rps-14 (Small ribosomal subunit protein uS11) in Caenorhabditis elegans [P48150]

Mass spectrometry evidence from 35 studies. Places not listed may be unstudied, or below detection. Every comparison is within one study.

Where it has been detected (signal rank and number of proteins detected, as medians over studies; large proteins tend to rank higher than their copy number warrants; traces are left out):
- gravid adult  rank 26 of 3400 (1 study)
- gonad  rank 46 of 2500 (1 study)
- adult worm  rank 52 of 2100 (1 study)
- whole body  rank 94 of 4900 (10 studies, middle half 58 to 270)
- L4 larva  rank 83 of 3800 (2 studies, 60 to 110)
- larva  rank 80 of 3300 (1 study)
- whole organism  rank 100 of 4100 (6 studies, 23 to 150)
- intestine  rank 73 of 2100 (1 study)
- germline  rank 54 of 720 (1 study)
- whole animal  rank 150 of 4700 (4 studies, 68 to 250)
- embryo  rank 99 of 1900 (1 study)
- whole worm  rank 150 of 1400 (1 study)
- young adult  rank 260 of 3000 (4 studies, 200 to 760)
- dauer larva  rank 290 of 3100 (1 study)

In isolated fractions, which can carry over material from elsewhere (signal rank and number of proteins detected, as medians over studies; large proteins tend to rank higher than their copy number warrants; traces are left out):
- L4 larva, mitochondria  rank 63 of 5900 (1 study)
- whole animal, polysomes  rank 61 of 2900 (1 study)
- larva, soluble fraction  rank 38 of 790 (1 study)
- whole animal, insoluble fraction  rank 87 of 3900 (1 study)
- whole-animal lysate, insoluble fraction  rank 84 of 2700 (1 study)
- whole-animal lysate, soluble fraction  rank 200 of 4000 (1 study)

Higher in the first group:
- L3 larvae (exiting dauer) vs dauer larvae [whole daf-2(e1370) mutant Caenorhabditis elegans larvae]: 5.4× (n=3)
- added Hsp16.2 vs no added chaperone [insoluble fraction of lysate from non-synchronized hsp-17 deletion Caenorhabditis elegans heated at 37 °C]: 2.2× (n=4)

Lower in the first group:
- adult day 10 vs adult day 1 [single whole adult Caenorhabditis elegans worms]: 2.9× (n=10)
- adult day 5 vs adult day 1 [single whole adult Caenorhabditis elegans worms]: 3.1× (n=11)
- day 6 vs day 0, wild type [insoluble protein aggregates from Caenorhabditis elegans]: 2.3× (n=3)
- day 5 vs day 1 of adulthood, wild type [whole adult C. elegans worms]: 2.2× (n=4)
- day 15 vs day 1 of adulthood, wild type [whole adult C. elegans worms]: 5.2× (n=4)
- tif-1A RNAi vs control RNAi at adult day 12 [whole adult Caenorhabditis elegans worms fed E. coli HT115]: 2× (n=5)
- adult day 12 vs adult day 2, both control RNAi [whole adult Caenorhabditis elegans worms fed E. coli HT115]: 1.6× (n=5)